**Sus scrofa NP_001231082.1 – malate dehydrogenase, mitochondrial**

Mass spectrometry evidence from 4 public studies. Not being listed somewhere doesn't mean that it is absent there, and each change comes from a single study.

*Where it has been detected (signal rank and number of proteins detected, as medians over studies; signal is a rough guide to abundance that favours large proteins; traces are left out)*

• heart; no. 16 of 1300 (2 studies, 16 to 17)
• skeletal muscle (thigh); no. 30 of 1700 (1 study)
• skeletal muscle (upper arm); no. 32 of 1600 (1 study)
• skeletal muscle; no. 51 of 1800 (2 studies, 33 to 69)
• triceps brachii muscle; no. 61 of 950 (1 study)
• biceps femoris muscle; no. 66 of 910 (1 study)
• muscle satellite cells; no. 120 of 2700 (1 study)
• mandibular alveolar bone; no. 250 of 400 (1 study)
• maxillary alveolar bone; no. 270 of 430 (1 study)

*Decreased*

• skeletal muscle of domestic pigs | DMD exon 52 deletion vs wild type, younger than 1 week | 2.1-fold (n=4)